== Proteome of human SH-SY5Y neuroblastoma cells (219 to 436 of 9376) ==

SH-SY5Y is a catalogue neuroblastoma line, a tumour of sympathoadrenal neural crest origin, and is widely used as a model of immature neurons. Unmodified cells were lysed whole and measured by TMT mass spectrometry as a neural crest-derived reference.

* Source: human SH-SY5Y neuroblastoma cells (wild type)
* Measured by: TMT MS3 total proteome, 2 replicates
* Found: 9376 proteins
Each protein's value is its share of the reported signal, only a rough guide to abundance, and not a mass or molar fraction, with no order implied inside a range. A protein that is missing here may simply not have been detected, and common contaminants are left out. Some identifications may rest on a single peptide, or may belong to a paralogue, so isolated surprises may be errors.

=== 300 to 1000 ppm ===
* AARS1 – Alanine--tRNA ligase, cytoplasmic [P49588]
* ABCF1 – ATP-binding cassette sub-family F member 1 [Q8NE71]
* ACIN1 – Apoptotic chromatin condensation inducer in the nucleus [Q9UKV3]
* ACOT7 – Cytosolic acyl coenzyme A thioester hydrolase [O00154]
* ACTN4 – Alpha-actinin-4 [O43707]
* ADNP – Activity-dependent neuroprotector homeobox protein [Q9H2P0]
* AFG3L2 – Mitochondrial inner membrane m-AAA protease component AFG3L2 [Q9Y4W6]
* AHCY – Adenosylhomocysteinase [P23526]
* AKAP9 – A-kinase anchor protein 9 [Q99996]
* ALDOA – Fructose-bisphosphate aldolase A [P04075]
* AMPD2 – AMP deaminase 2 [Q01433]
* AP2B1 – AP-2 complex subunit beta [P63010]
* AP3D1 – AP-3 complex subunit delta-1 [O14617]
* AQR – RNA helicase aquarius [O60306]
* ATIC – Bifunctional purine biosynthesis protein ATIC [P31939]
* ATP1A3 – Sodium/potassium-transporting ATPase subunit alpha-3 [P13637]
* ATP2A2 – Sarcoplasmic/endoplasmic reticulum calcium ATPase 2 [P16615]
* ATP5F1B – ATP synthase F(1) complex subunit beta, mitochondrial [P06576]
* ATRX – Transcriptional regulator ATRX [P46100]
* BCAP31 – B-cell receptor-associated protein 31 [P51572]
* BZW1 – eIF5-mimic protein 2 [Q7L1Q6]
* CAD – Multifunctional protein CAD [P27708]
* CAND1 – Cullin-associated NEDD8-dissociated protein 1 [Q86VP6]
* CANX – Calnexin [P27824]
* CCT4 – T-complex protein 1 subunit delta [P50991]
* CDC37 – Hsp90 co-chaperone Cdc37 [Q16543]
* CDK11B – Cyclin-dependent kinase 11B [P21127]
* CDK5 – Cyclin-dependent kinase 5 [Q00535]
* CEBPZ – CCAAT/enhancer-binding protein zeta [Q03701]
* COPA – Coatomer subunit alpha [P53621]
* CSDE1 – Cold shock domain-containing protein E1 [O75534]
* CSE1L – Exportin-2 [P55060]
* DBH – Dopamine beta-hydroxylase [P09172]
* DBN1 – Drebrin [Q16643]
* DCTN2 – Dynactin subunit 2 [Q13561]
* DDB1 – DNA damage-binding protein 1 [Q16531]
* DDC – Aromatic-L-amino-acid decarboxylase [P20711]
* DDX1 – ATP-dependent RNA helicase DDX1 [Q92499]
* DDX17 – Probable ATP-dependent RNA helicase DDX17 [Q92841]
* DDX18 – ATP-dependent RNA helicase DDX18 [Q9NVP1]
* DDX39B – Spliceosome RNA helicase DDX39B [Q13838]
* DDX3X – ATP-dependent RNA helicase DDX3X [O00571]
* DDX46 – Probable ATP-dependent RNA helicase DDX46 [Q7L014]
* DHX15 – ATP-dependent RNA helicase DHX15 [O43143]
* DIS3 – Exosome complex exonuclease RRP44 [Q9Y2L1]
* DNAJC8 – DnaJ homolog subfamily C member 8 [O75937]
* DNM1L – Dynamin-1-like protein [O00429]
* DPP3 – Dipeptidyl peptidase 3 [Q9NY33]
* DST – Dystonin [Q03001]
* EEF1D – Elongation factor 1-delta [P29692]
* EEF1G – Elongation factor 1-gamma [P26641]
* EFTUD2 – 116 kDa U5 small nuclear ribonucleoprotein component [Q15029]
* EIF3J – Eukaryotic translation initiation factor 3 subunit J [O75822]
* EIF3L – Eukaryotic translation initiation factor 3 subunit L [Q9Y262]
* EIF4A3 – Eukaryotic initiation factor 4A-III [P38919]
* EIF5A – Eukaryotic translation initiation factor 5A-1 [P63241]
* EIF5B – Eukaryotic translation initiation factor 5B [O60841]
* ENO3 – Beta-enolase [P13929]
* ETF1 – Eukaryotic peptide chain release factor subunit 1 [P62495]
* EZR – Ezrin [P15311]
* FH – Fumarate hydratase, mitochondrial [P07954]
* FLNA – Filamin-A [P21333]
* GANAB – Neutral alpha-glucosidase AB [Q14697]
* GARS1 – Glycine--tRNA ligase [P41250]
* GDI1 – Rab GDP dissociation inhibitor alpha [P31150]
* GOLGB1 – Golgin subfamily B member 1 [Q14789]
* GOT2 – Aspartate aminotransferase, mitochondrial [P00505]
* GSPT1 – Eukaryotic peptide chain release factor GTP-binding subunit ERF3A [P15170]
* H2BC20P – Putative histone H2B type 2-C [Q6DN03]
* H2BC26 – Histone H2B type 3-B [Q8N257]
* HCFC1 – Host cell factor 1 [P51610]
* HEATR1 – HEAT repeat-containing protein 1 [Q9H583]
* HNRNPA2B1 – Heterogeneous nuclear ribonucleoproteins A2/B1 [P22626]
* HNRNPAB – Heterogeneous nuclear ribonucleoprotein A/B [Q99729]
* HNRNPD – Heterogeneous nuclear ribonucleoprotein D0 [Q14103]
* HNRNPUL1 – Heterogeneous nuclear ribonucleoprotein U-like protein 1 [Q9BUJ2]
* HNRNPUL2 – Heterogeneous nuclear ribonucleoprotein U-like protein 2 [Q1KMD3]
* HP1BP3 – Heterochromatin protein 1-binding protein 3 [Q5SSJ5]
* HUWE1 – E3 ubiquitin-protein ligase HUWE1 [Q7Z6Z7]
* IARS1 – Isoleucine--tRNA ligase, cytoplasmic [P41252]
* IDH2 – Isocitrate dehydrogenase [NADP], mitochondrial [P48735]
* IGF2R – Cation-independent mannose-6-phosphate receptor [P11717]
* IMMT – MICOS complex subunit MIC60 [Q16891]
* KARS1 – Lysine--tRNA ligase [Q15046]
* KHDRBS1 – KH domain-containing, RNA-binding, signal transduction-associated protein 1 [Q07666]
* KHSRP – Far upstream element-binding protein 2 [Q92945]
* KIF5C – Kinesin heavy chain isoform 5C [O60282]
* KLC1 – Kinesin light chain 1 [Q07866]
* LARP1 – La-related protein 1 [Q6PKG0]
* LIG3 – DNA ligase 3 [P49916]
* LIMCH1 – LIM and calponin homology domains-containing protein 1 [Q9UPQ0]
* LONP1 – Lon protease homolog, mitochondrial [P36776]
* LRRC47 – Leucine-rich repeat-containing protein 47 [Q8N1G4]
* LUC7L3 – Luc7-like protein 3 [O95232]
* MACROH2A1 – Core histone macro-H2A.1 [O75367]
* MAGED2 – Melanoma-associated antigen D2 [Q9UNF1]
* MAT2A – S-adenosylmethionine synthase isoform type-2 [P31153]
* MCM2 – DNA replication licensing factor MCM2 [P49736]
* MCM3 – DNA replication licensing factor MCM3 [P25205]
* MCM4 – DNA replication licensing factor MCM4 [P33991]
* MCM5 – DNA replication licensing factor MCM5 [P33992]
* MCM6 – DNA replication licensing factor MCM6 [Q14566]
* MCM7 – DNA replication licensing factor MCM7 [P33993]
* MDN1 – Midasin [Q9NU22]
* MIA3 – Transport and Golgi organization protein 1 homolog [Q5JRA6]
* MKI67 – Proliferation marker protein Ki-67 [P46013]
* MSH2 – DNA mismatch repair protein Msh2 [P43246]
* MSN – Moesin [P26038]
* MTA1 – Metastasis-associated protein MTA1 [Q13330]
* MYH9 – Myosin-9 [P35579]
* NCKAP1 – Nck-associated protein 1 [Q9Y2A7]
* NES – Nestin [P48681]
* NOC3L – Nucleolar complex protein 3 homolog [Q8WTT2]
* NONO – Non-POU domain-containing octamer-binding protein [Q15233]
* NOP58 – Nucleolar protein 58 [Q9Y2X3]
* NUCKS1 – Nuclear ubiquitous casein and cyclin-dependent kinase substrate 1 [Q9H1E3]
* NUP205 – Nuclear pore complex protein Nup205 [Q92621]
* NUP210 – Nuclear pore membrane glycoprotein 210 [Q8TEM1]
* NUP93 – Nuclear pore complex protein Nup93 [Q8N1F7]
* P4HB – Protein disulfide-isomerase [P07237]
* PA2G4 – Proliferation-associated protein 2G4 [Q9UQ80]
* PABPC1 – Polyadenylate-binding protein 1 [P11940]
* PAICS – Bifunctional phosphoribosylaminoimidazole carboxylase/phosphoribosylaminoimidazole succinocarboxamide synthetase [P22234]
* PARK7 – Parkinson disease protein 7 [Q99497]
* PBRM1 – Protein polybromo-1 [Q86U86]
* PDIA6 – Protein disulfide-isomerase A6 [Q15084]
* PDS5A – Sister chromatid cohesion protein PDS5 homolog A [Q29RF7]
* PFAS – Phosphoribosylformylglycinamidine synthase [O15067]
* PFKM – ATP-dependent 6-phosphofructokinase, muscle type [P08237]
* PFKP – ATP-dependent 6-phosphofructokinase, platelet type [Q01813]
* PGK2 – Phosphoglycerate kinase 2 [P07205]
* PHB2 – Prohibitin-2 [Q99623]
* PLCG1 – 1-phosphatidylinositol 4,5-bisphosphate phosphodiesterase gamma-1 [P19174]
* PNN – Pinin [Q9H307]
* POLR2A – DNA-directed RNA polymerase II subunit RPB1 [P24928]
* POTEI – POTE ankyrin domain family member I [P0CG38]
* PPA1 – Inorganic pyrophosphatase [Q15181]
* PPIB – Peptidyl-prolyl cis-trans isomerase B [P23284]
* PPID – Peptidyl-prolyl cis-trans isomerase D [Q08752]
* PPP2R1A – Serine/threonine-protein phosphatase 2A 65 kDa regulatory subunit A alpha isoform [P30153]
* PRDX1 – Peroxiredoxin-1 [Q06830]
* PRMT1 – Protein arginine N-methyltransferase 1 [Q99873]
* PRPF6 – Pre-mRNA-processing factor 6 [O94906]
* PSAT1 – Phosphoserine aminotransferase [Q9Y617]
* PSMA1 – Proteasome subunit alpha type-1 [P25786]
* PSMD1 – 26S proteasome non-ATPase regulatory subunit 1 [Q99460]
* PSMD11 – 26S proteasome non-ATPase regulatory subunit 11 [O00231]
* PSMD3 – 26S proteasome non-ATPase regulatory subunit 3 [O43242]
* QARS1 – Glutamine--tRNA ligase [P47897]
* RAB3GAP2 – Rab3 GTPase-activating protein non-catalytic subunit [Q9H2M9]
* RACK1 – Small ribosomal subunit protein RACK1 [P63244]
* RALY – RNA-binding protein Raly [Q9UKM9]
* RARS1 – Arginine--tRNA ligase, cytoplasmic [P54136]
* RBM25 – RNA-binding protein 25 [P49756]
* RBM28 – RNA-binding protein 28 [Q9NW13]
* RPA1 – Replication protein A 70 kDa DNA-binding subunit [P27694]
* RPL10 – Large ribosomal subunit protein uL16 [P27635]
* RPL10A – Large ribosomal subunit protein uL1 [P62906]
* RPL12 – Large ribosomal subunit protein uL11 [P30050]
* RPL13 – Large ribosomal subunit protein eL13 [P26373]
* RPL14 – Large ribosomal subunit protein eL14 [P50914]
* RPL18 – Large ribosomal subunit protein eL18 [Q07020]
* RPL5 – Large ribosomal subunit protein uL18 [P46777]
* RPL7A – Large ribosomal subunit protein eL8 [P62424]
* RPS10 – Small ribosomal subunit protein eS10 [P46783]
* RPS2 – Small ribosomal subunit protein uS5 [P15880]
* RPS3 – Small ribosomal subunit protein uS3 [P23396]
* RPS9 – Small ribosomal subunit protein uS4 [P46781]
* RRP12 – RRP12-like protein [Q5JTH9]
* RSL1D1 – Ribosomal L1 domain-containing protein 1 [O76021]
* RTCB – RNA-splicing ligase RtcB homolog [Q9Y3I0]
* RTN1 – Reticulon-1 [Q16799]
* RTRAF – RNA transcription, translation and transport factor protein [Q9Y224]
* RUVBL2 – RuvB-like 2 [Q9Y230]
* SAFB2 – Scaffold attachment factor B2 [Q14151]
* SCG3 – Secretogranin-3 [Q8WXD2]
* SCRN1 – Secernin-1 [Q12765]
* SEC31A – Protein transport protein Sec31A [O94979]
* SERBP1 – SERPINE1 mRNA-binding protein 1 [Q8NC51]
* SF3A1 – Splicing factor 3A subunit 1 [Q15459]
* SLTM – SAFB-like transcription modulator [Q9NWH9]
* SMARCA1 – SWI/SNF-related matrix-associated actin-dependent regulator of chromatin subfamily A member 1 [P28370]
* SMARCC1 – SWI/SNF complex subunit SMARCC1 [Q92922]
* SND1 – Staphylococcal nuclease domain-containing protein 1 [Q7KZF4]
* SNRNP70 – U1 small nuclear ribonucleoprotein 70 kDa [P08621]
* SOD1 – Superoxide dismutase [Cu-Zn] [P00441]
* SPAG9 – C-Jun-amino-terminal kinase-interacting protein 4 [O60271]
* SRP68 – Signal recognition particle subunit SRP68 [Q9UHB9]
* SRRT – Serrate RNA effector molecule homolog [Q9BXP5]
* SYNCRIP – Heterogeneous nuclear ribonucleoprotein Q [O60506]
* TAF15 – TATA-binding protein-associated factor 2N [Q92804]
* TALDO1 – Transaldolase [P37837]
* TBCA – Tubulin-specific chaperone A [O75347]
* TMOD1 – Tropomodulin-1 [P28289]
* TPM3 – Tropomyosin alpha-3 chain [P06753]
* TPP2 – Tripeptidyl-peptidase 2 [P29144]
* TRAP1 – Heat shock protein 75 kDa, mitochondrial [Q12931]
* TRIM28 – Transcription intermediary factor 1-beta [Q13263]
* UBA1 – Ubiquitin-like modifier-activating enzyme 1 [P22314]
* UBA2 – SUMO-activating enzyme subunit 2 [Q9UBT2]
* UBA6 – Ubiquitin-like modifier-activating enzyme 6 [A0AVT1]
* UBAP2L – Ubiquitin-associated protein 2-like [Q14157]
* UBE2M – NEDD8-conjugating enzyme Ubc12 [P61081]
* UBE2O – (E3-independent) E2 ubiquitin-conjugating enzyme [Q9C0C9]
* UBTF – Nucleolar transcription factor 1 [P17480]
* UGGT1 – UDP-glucose:glycoprotein glucosyltransferase 1 [Q9NYU2]
* USP5 – Ubiquitin carboxyl-terminal hydrolase 5 [P45974]
* USP7 – Ubiquitin carboxyl-terminal hydrolase 7 [Q93009]
* VARS1 – Valine--tRNA ligase [P26640]
* VCP – Transitional endoplasmic reticulum ATPase [P55072]
* WARS1 – Tryptophan--tRNA ligase, cytoplasmic [P23381]
* XPNPEP1 – Xaa-Pro aminopeptidase 1 [Q9NQW7]
* XPO1 – Exportin-1 [O14980]
* YARS1 – Tyrosine--tRNA ligase, cytoplasmic [P54577]
* YLPM1 – YLP motif-containing protein 1 [P49750]
* YWHAB – 14-3-3 protein beta/alpha [P31946]
* YWHAG – 14-3-3 protein gamma [P61981]
* YWHAZ – 14-3-3 protein zeta/delta [P63104]